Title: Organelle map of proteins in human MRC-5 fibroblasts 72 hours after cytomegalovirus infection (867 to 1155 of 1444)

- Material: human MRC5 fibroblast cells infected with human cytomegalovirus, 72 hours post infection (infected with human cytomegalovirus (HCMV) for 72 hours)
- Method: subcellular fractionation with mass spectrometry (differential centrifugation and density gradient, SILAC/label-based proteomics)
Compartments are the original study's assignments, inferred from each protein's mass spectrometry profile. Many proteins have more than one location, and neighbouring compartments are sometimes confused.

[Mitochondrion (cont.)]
symbol	protein	note
EARS2	Nondiscriminating glutamyl-tRNA synthetase EARS2, mitochondrial	
ECHS1	Enoyl-CoA hydratase, mitochondrial	
ECI1	Enoyl-CoA delta isomerase 1, mitochondrial	
ECSIT	Evolutionarily conserved signaling intermediate in Toll pathway, mitochondrial	
ELAC2	Zinc phosphodiesterase ELAC protein 2	
ENDOG	Endonuclease G, mitochondrial	
ERAL1	GTPase Era, mitochondrial	
ETFA	Electron transfer flavoprotein subunit alpha, mitochondrial	
ETFB	Electron transfer flavoprotein subunit beta	
ETFDH	Electron transfer flavoprotein-ubiquinone oxidoreductase, mitochondrial	
FAHD1	Oxaloacetate tautomerase FAHD1, mitochondrial	
FAHD2B	Oxaloacetate tautomerase FAHD2B, mitochondrial	
FAM136A	Protein FAM136A	
FASTKD1	FAST kinase domain-containing protein 1, mitochondrial	
FASTKD2	FAST kinase domain-containing protein 2, mitochondrial	
FASTKD5	FAST kinase domain-containing protein 5, mitochondrial	
FDX1	Adrenodoxin, mitochondrial	
FDXR	NADPH:adrenodoxin oxidoreductase, mitochondrial	
FECH	Ferrochelatase, mitochondrial	
FH	Fumarate hydratase, mitochondrial	
FLAD1	FAD synthase	
FUNDC2	FUN14 domain-containing protein 2	
FXN	Frataxin, mitochondrial	
GADD45GIP1	Large ribosomal subunit protein mL64	
GATC	Glutamyl-tRNA(Gln) amidotransferase subunit C, mitochondrial	
GATD3	Glutamine amidotransferase-like class 1 domain-containing protein 3, mitochondrial	
GCAT	2-amino-3-ketobutyrate coenzyme A ligase, mitochondrial	
GCDH	Glutaryl-CoA dehydrogenase, mitochondrial	
GCSH	Glycine cleavage system H protein, mitochondrial	
GFM1	Elongation factor G, mitochondrial	
GHITM	Growth hormone-inducible transmembrane protein	
GLRX5	Glutaredoxin-related protein 5, mitochondrial	
GLUD1	Glutamate dehydrogenase 1, mitochondrial	
GOT2	Aspartate aminotransferase, mitochondrial	
GPD2	Glycerol-3-phosphate dehydrogenase, mitochondrial	
GRHPR	Glyoxylate reductase/hydroxypyruvate reductase	
GRPEL1	GrpE protein homolog 1, mitochondrial	
GRSF1	G-rich sequence factor 1	
GSR	Glutathione reductase, mitochondrial	
GTPBP10	GTP-binding protein 10	UniProt gives nucleus and nucleolus
HADH	Hydroxyacyl-coenzyme A dehydrogenase, mitochondrial	
HADHA	Trifunctional enzyme subunit alpha, mitochondrial	
HADHB	Trifunctional enzyme subunit beta, mitochondrial	
HAGH	Hydroxyacylglutathione hydrolase, mitochondrial	
HAX1	HCLS1-associated protein X-1	
HCCS	Holocytochrome c-type synthase	
HDHD3	Haloacid dehalogenase-like hydrolase domain-containing protein 3	
HDHD5	Haloacid dehalogenase-like hydrolase domain-containing 5	
HIBCH	3-hydroxyisobutyryl-CoA hydrolase, mitochondrial	
HINT2	Adenosine 5'-monophosphoramidase HINT2	
HMGCL	Hydroxymethylglutaryl-CoA lyase, mitochondrial	
HSCB	Iron-sulfur cluster co-chaperone protein HscB	
HSD17B10	3-hydroxyacyl-CoA dehydrogenase type-2	
HSDL1	Inactive hydroxysteroid dehydrogenase-like protein 1	
HSDL2	Hydroxysteroid dehydrogenase-like protein 2	
HSPA9	Stress-70 protein, mitochondrial	
HSPD1	60 kDa heat shock protein, mitochondrial	
HSPE1	10 kDa heat shock protein, mitochondrial	
HTRA2	Serine protease HTRA2, mitochondrial	
IARS2	Isoleucine--tRNA ligase, mitochondrial	
IDH2	Isocitrate dehydrogenase [NADP], mitochondrial	
IDH3A	Isocitrate dehydrogenase [NAD] subunit alpha, mitochondrial	
IDH3B	Isocitrate dehydrogenase [NAD] subunit beta, mitochondrial	
IDH3G	Isocitrate dehydrogenase [NAD] subunit gamma, mitochondrial	
IPO5	Importin-5	UniProt gives cytoplasm and nucleus
ISCA2	Iron-sulfur cluster assembly 2 homolog, mitochondrial	
ISCU	Iron-sulfur cluster assembly enzyme ISCU	
ISOC2	Isochorismatase domain-containing protein 2	UniProt gives cytoplasm and nucleus
KARS1	Lysine--tRNA ligase	
KGD4	Alpha-ketoglutarate dehydrogenase component 4	
KYAT3	Kynurenine--oxoglutarate transaminase 3	
L2HGDH	L-2-hydroxyglutarate dehydrogenase, mitochondrial	
LACTB	Serine beta-lactamase-like protein LACTB, mitochondrial	
LAP3	Cytosol aminopeptidase	UniProt gives cytoplasm
LARS2	Leucine--tRNA ligase, mitochondrial	
LETM1	Mitochondrial proton/calcium exchanger protein	
LONP1	Lon protease homolog, mitochondrial	
LRPPRC	Leucine-rich PPR motif-containing protein, mitochondrial	
MAIP1	m-AAA protease-interacting protein 1, mitochondrial	
MAOA	Amine oxidase [flavin-containing] A	
MARS2	Methionine--tRNA ligase, mitochondrial	
MCAT	Malonyl-CoA-acyl carrier protein transacylase, mitochondrial	
MCCC1	Methylcrotonoyl-CoA carboxylase subunit alpha, mitochondrial	
MCCC2	Methylcrotonoyl-CoA carboxylase beta chain, mitochondrial	
MCU	Calcium uniporter protein, mitochondrial	
MCUB	Calcium uniporter regulatory subunit MCUb, mitochondrial	
MDH2	Malate dehydrogenase, mitochondrial	
ME2	NAD-dependent malic enzyme, mitochondrial	
MECR	Enoyl-[acyl-carrier-protein] reductase, mitochondrial	
MFN1	Mitofusin-1	
MFN2	Mitofusin-2	
MGST3	Glutathione S-transferase 3, mitochondrial	
MICU1	Calcium uptake protein 1, mitochondrial	
MIPEP	Mitochondrial intermediate peptidase	
MMAB	Corrinoid adenosyltransferase MMAB	
MMUT	Methylmalonyl-CoA mutase, mitochondrial	
MPC2	Mitochondrial pyruvate carrier 2	
MPST	3-mercaptopyruvate sulfurtransferase	
MRM3	rRNA methyltransferase 3, mitochondrial	
MRPL1	Large ribosomal subunit protein uL1m	
MRPL10	Large ribosomal subunit protein uL10m	
MRPL13	Large ribosomal subunit protein uL13m	
MRPL14	Large ribosomal subunit protein uL14m	
MRPL17	Large ribosomal subunit protein bL17m	
MRPL18	Large ribosomal subunit protein uL18m	
MRPL19	Large ribosomal subunit protein bL19m	
MRPL2	Large ribosomal subunit protein uL2m	
MRPL20	Large ribosomal subunit protein bL20m	
MRPL21	Large ribosomal subunit protein bL21m	
MRPL22	Large ribosomal subunit protein uL22m	
MRPL23	Large ribosomal subunit protein uL23m	
MRPL24	Large ribosomal subunit protein uL24m	
MRPL3	Large ribosomal subunit protein uL3m	
MRPL30	Large ribosomal subunit protein uL30m	
MRPL34	Large ribosomal subunit protein bL34m	
MRPL37	Large ribosomal subunit protein mL37	
MRPL38	Large ribosomal subunit protein mL38	
MRPL39	Large ribosomal subunit protein mL39	
MRPL40	Large ribosomal subunit protein mL40	
MRPL41	Large ribosomal subunit protein mL41	
MRPL43	Large ribosomal subunit protein mL43	
MRPL44	Large ribosomal subunit protein mL44	
MRPL45	Large ribosomal subunit protein mL45	
MRPL46	Large ribosomal subunit protein mL46	
MRPL49	Large ribosomal subunit protein mL49	
MRPL50	Large ribosomal subunit protein mL50	
MRPL51	Large ribosomal subunit protein mL51	
MRPL53	Large ribosomal subunit protein mL53	
MRPL55	Large ribosomal subunit protein mL55	
MRPL57	Large ribosomal subunit protein mL63	
MRPL58	Large ribosomal subunit protein mL62	
MRPS10	Small ribosomal subunit protein uS10m	
MRPS11	Small ribosomal subunit protein uS11m	
MRPS12	Small ribosomal subunit protein uS12m	
MRPS14	Small ribosomal subunit protein uS14m	
MRPS15	Small ribosomal subunit protein uS15m	
MRPS16	Small ribosomal subunit protein bS16m	
MRPS17	Small ribosomal subunit protein uS17m	
MRPS18A	Large ribosomal subunit protein mL66	
MRPS18B	Small ribosomal subunit protein mS40	
MRPS2	Small ribosomal subunit protein uS2m	
MRPS21	Small ribosomal subunit protein bS21m	
MRPS22	Small ribosomal subunit protein mS22	
MRPS23	Small ribosomal subunit protein mS23	
MRPS26	Small ribosomal subunit protein mS26	
MRPS27	Small ribosomal subunit protein mS27	
MRPS28	Small ribosomal subunit protein bS1m	
MRPS30	Large ribosomal subunit protein mL65	
MRPS31	Small ribosomal subunit protein mS31	
MRPS33	Small ribosomal subunit protein mS33	
MRPS34	Small ribosomal subunit protein mS34	
MRPS35	Small ribosomal subunit protein mS35	
MRPS5	Small ribosomal subunit protein uS5m	
MRPS6	Small ribosomal subunit protein bS6m	
MRPS7	Small ribosomal subunit protein uS7m	
MRPS9	Small ribosomal subunit protein uS9m	
MRRF	Ribosome-recycling factor, mitochondrial	
MSRA	Mitochondrial peptide methionine sulfoxide reductase	
MT-CO2	Cytochrome c oxidase subunit 2	
MT-CO3	Cytochrome c oxidase subunit 3	
MT-ND3	NADH-ubiquinone oxidoreductase chain 3	
MTARC2	Mitochondrial amidoxime reducing component 2	
MTCH1	Mitochondrial carrier homolog 1	
MTCH2	Mitochondrial carrier homolog 2	
MTERF4	Transcription termination factor 4, mitochondrial	
MTG1	Mitochondrial ribosome-associated GTPase 1	
MTHFD1L	Monofunctional C1-tetrahydrofolate synthase, mitochondrial	
MTHFD2	Bifunctional methylenetetrahydrofolate dehydrogenase/cyclohydrolase, mitochondrial	
MTIF2	Translation initiation factor IF-2, mitochondrial	
MTIF3	Translation initiation factor IF-3, mitochondrial	
MTX1	Metaxin-1	
MTX2	Metaxin-2	
NARS2	Asparaginyl-tRNA synthetase	
NAXE	NAD(P)H-hydrate epimerase	
NDUFA10	NADH dehydrogenase [ubiquinone] 1 alpha subcomplex subunit 10, mitochondrial	
NDUFA11	NADH dehydrogenase [ubiquinone] 1 alpha subcomplex subunit 11	
NDUFA12	NADH dehydrogenase [ubiquinone] 1 alpha subcomplex subunit 12	
NDUFA13	NADH dehydrogenase [ubiquinone] 1 alpha subcomplex subunit 13	
NDUFA2	NADH dehydrogenase [ubiquinone] 1 alpha subcomplex subunit 2	
NDUFA3	NADH dehydrogenase [ubiquinone] 1 alpha subcomplex subunit 3	
NDUFA4	Cytochrome c oxidase subunit NDUFA4	
NDUFA5	NADH dehydrogenase [ubiquinone] 1 alpha subcomplex subunit 5	
NDUFA6	NADH dehydrogenase [ubiquinone] 1 alpha subcomplex subunit 6	
NDUFA7	NADH dehydrogenase [ubiquinone] 1 alpha subcomplex subunit 7	
NDUFA9	NADH dehydrogenase [ubiquinone] 1 alpha subcomplex subunit 9, mitochondrial	
NDUFAB1	Acyl carrier protein, mitochondrial	
NDUFAF1	Complex I intermediate-associated protein 30, mitochondrial	
NDUFAF2	NADH dehydrogenase [ubiquinone] 1 alpha subcomplex assembly factor 2	
NDUFAF3	NADH dehydrogenase [ubiquinone] 1 alpha subcomplex assembly factor 3	
NDUFAF4	NADH dehydrogenase [ubiquinone] 1 alpha subcomplex assembly factor 4	
NDUFAF7	Protein arginine methyltransferase NDUFAF7, mitochondrial	
NDUFB1	NADH dehydrogenase [ubiquinone] 1 beta subcomplex subunit 1	
NDUFB10	NADH dehydrogenase [ubiquinone] 1 beta subcomplex subunit 10	
NDUFB11	NADH dehydrogenase [ubiquinone] 1 beta subcomplex subunit 11, mitochondrial	
NDUFB3	NADH dehydrogenase [ubiquinone] 1 beta subcomplex subunit 3	
NDUFB5	NADH dehydrogenase [ubiquinone] 1 beta subcomplex subunit 5, mitochondrial	
NDUFB6	NADH dehydrogenase [ubiquinone] 1 beta subcomplex subunit 6	
NDUFB8	NADH dehydrogenase [ubiquinone] 1 beta subcomplex subunit 8, mitochondrial	
NDUFB9	NADH dehydrogenase [ubiquinone] 1 beta subcomplex subunit 9	
NDUFC1	NADH dehydrogenase [ubiquinone] 1 subunit C1, mitochondrial	
NDUFC2-KCTD14	NADH dehydrogenase [ubiquinone] 1 subunit C2, isoform 2	
NDUFS1	NADH-ubiquinone oxidoreductase 75 kDa subunit, mitochondrial	
NDUFS2	NADH dehydrogenase [ubiquinone] iron-sulfur protein 2, mitochondrial	
NDUFS3	NADH dehydrogenase [ubiquinone] iron-sulfur protein 3, mitochondrial	
NDUFS4	NADH dehydrogenase [ubiquinone] iron-sulfur protein 4, mitochondrial	
NDUFS6	NADH dehydrogenase [ubiquinone] iron-sulfur protein 6, mitochondrial	
NDUFS8	NADH dehydrogenase [ubiquinone] iron-sulfur protein 8, mitochondrial	
NDUFV1	NADH dehydrogenase [ubiquinone] flavoprotein 1, mitochondrial	
NDUFV3	NADH dehydrogenase [ubiquinone] flavoprotein 3, mitochondrial	
NFS1	Cysteine desulfurase	
NFU1	NFU1 iron-sulfur cluster scaffold homolog, mitochondrial	
NIPSNAP3A	Protein NipSnap homolog 3A	UniProt gives cytoplasm and cytosol
NIT2	Omega-amidase NIT2	UniProt gives cytoplasm
NLN	Neurolysin, mitochondrial	
NLRX1	NLR family member X1	
NMES1	Normal mucosa of esophagus-specific gene 1 protein	UniProt gives nucleus
NNT	NAD(P) transhydrogenase, mitochondrial	
NSUN4	5-cytosine rRNA methyltransferase NSUN4	
NT5DC3	5'-nucleotidase domain-containing protein 3	
NTPCR	Cancer-related nucleoside-triphosphatase	
OAT	Ornithine aminotransferase, mitochondrial	
OCIAD1	OCIA domain-containing protein 1	UniProt gives endosome
OCIAD2	OCIA domain-containing protein 2	
OGDH	2-oxoglutarate dehydrogenase complex component E1	
OPA1	Dynamin-like GTPase OPA1, mitochondrial	
OXA1L	Mitochondrial inner membrane protein OXA1L	
OXCT1	Succinyl-CoA:3-ketoacid coenzyme A transferase 1, mitochondrial	
PARK7	Parkinson disease protein 7	
PARL	Presenilin-associated rhomboid-like protein, mitochondrial	
PC	Pyruvate carboxylase, mitochondrial	
PCCB	Propionyl-CoA carboxylase beta chain, mitochondrial	
PCK2	Phosphoenolpyruvate carboxykinase [GTP], mitochondrial	
PDE12	2',5'-phosphodiesterase 12	
PDHA1	Pyruvate dehydrogenase E1 component subunit alpha, somatic form, mitochondrial	
PDHB	Pyruvate dehydrogenase E1 component subunit beta, mitochondrial	
PDHX	Pyruvate dehydrogenase protein X component, mitochondrial	
PDP1	[Pyruvate dehydrogenase [acetyl-transferring]]-phosphatase 1, mitochondrial	
PDPR	Pyruvate dehydrogenase phosphatase regulatory subunit, mitochondrial	
PGAM5	Serine/threonine-protein phosphatase PGAM5, mitochondrial	
PHB1	Prohibitin 1	
PHB2	Prohibitin-2	
PITRM1	Presequence protease, mitochondrial	
PMPCA	Mitochondrial-processing peptidase subunit alpha	
PMPCB	Mitochondrial-processing peptidase subunit beta	
PNKD	Probable thioesterase PNKD	
PNPT1	Polyribonucleotide nucleotidyltransferase 1, mitochondrial	
POLDIP2	Polymerase delta-interacting protein 2	
PPA2	Inorganic pyrophosphatase 2, mitochondrial	
PPIF	Peptidyl-prolyl cis-trans isomerase F, mitochondrial	
PRDX3	Thioredoxin-dependent peroxide reductase, mitochondrial	
PRDX5	Peroxiredoxin-5, mitochondrial	
PRORP	Mitochondrial ribonuclease P catalytic subunit	
PTCD3	Small ribosomal subunit protein mS39	
PTGES2	Prostaglandin E synthase 2	UniProt gives Golgi and cytoplasm
PTPMT1	Phosphatidylglycerophosphatase and protein-tyrosine phosphatase 1	
PTRHD1	Putative peptidyl-tRNA hydrolase PTRHD1	
PUS1	Pseudouridylate synthase 1 homolog	
PXMP4	Peroxisomal membrane protein 4	UniProt gives peroxisome
PYCR2	Pyrroline-5-carboxylate reductase 2	
QRSL1	Glutamyl-tRNA(Gln) amidotransferase subunit A, mitochondrial	
RARS2	Probable arginine--tRNA ligase, mitochondrial	
RCC1L	RCC1-like G exchanging factor-like protein	
RDH13	Retinol dehydrogenase 13	
RIDA	2-iminobutanoate/2-iminopropanoate deaminase	
RMDN1	Regulator of microtubule dynamics protein 1	UniProt gives cytoplasm and cytoskeleton
ROMO1	Reactive oxygen species modulator 1	
RTN4IP1	NAD(P)H oxidoreductase RTN4IP1, mitochondrial	
SARS2	Serine--tRNA ligase, mitochondrial	
SCO1	Protein SCO1 homolog, mitochondrial	
SCO2	Protein SCO2 homolog, mitochondrial	
SDHA	Succinate dehydrogenase [ubiquinone] flavoprotein subunit, mitochondrial	
SDHB	Succinate dehydrogenase [ubiquinone] iron-sulfur subunit, mitochondrial	
SDHC	Succinate dehydrogenase cytochrome b560 subunit, mitochondrial	
SFXN1	Sideroflexin-1	
SFXN3	Sideroflexin-3	
SHMT2	Serine hydroxymethyltransferase, mitochondrial	
SLC25A1	Tricarboxylate transport protein, mitochondrial	
SLC25A10	Mitochondrial dicarboxylate carrier	
SLC25A11	Mitochondrial 2-oxoglutarate/malate carrier protein	
SLC25A12	Electrogenic aspartate/glutamate antiporter SLC25A12, mitochondrial	
SLC25A13	Electrogenic aspartate/glutamate antiporter SLC25A13, mitochondrial	
SLC25A20	Mitochondrial carnitine/acylcarnitine carrier protein	
SLC25A22	Mitochondrial glutamate carrier 1	
SLC25A3	Solute carrier family 25 member 3	
SLC25A4	ADP/ATP translocase 1	
SLC25A5	ADP/ATP translocase 2	
SLC25A6	ADP/ATP translocase 3	
SLC30A9	Proton-coupled zinc antiporter SLC30A9, mitochondrial	
SLIRP	SRA stem-loop-interacting RNA-binding protein, mitochondrial	